**Transient receptor potential cation channel subfamily V member 3 (Trpv3), Mus musculus**

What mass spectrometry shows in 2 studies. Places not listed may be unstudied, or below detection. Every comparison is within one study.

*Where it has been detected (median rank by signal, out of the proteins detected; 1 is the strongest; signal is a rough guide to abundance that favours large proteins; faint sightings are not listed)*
cortical GFP-negative cells  rank 49 of 3200 (1 study)

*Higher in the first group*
C. rodentium-attached vs non-attached cells, wild-type infection at 6 dpi [EpCAM+ colonic epithelial cells sorted from distal colon of C57BL/6 mice]: 1.6-fold (n=3)
C. rodentium-attached vs non-attached cells, CRM12 infection at 6 dpi [EpCAM+ colonic epithelial cells sorted from distal colon of C57BL/6 mice]: 1.3-fold (n=3)

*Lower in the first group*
wild-type C. rodentium-attached cells (6 dpi) vs uninfected [EpCAM+ colonic epithelial cells sorted from distal colon of C57BL/6 mice]: 2.4-fold (n=3)
CRM12 C. rodentium-attached cells (6 dpi) vs uninfected [EpCAM+ colonic epithelial cells sorted from distal colon of C57BL/6 mice]: 2.3-fold (n=3)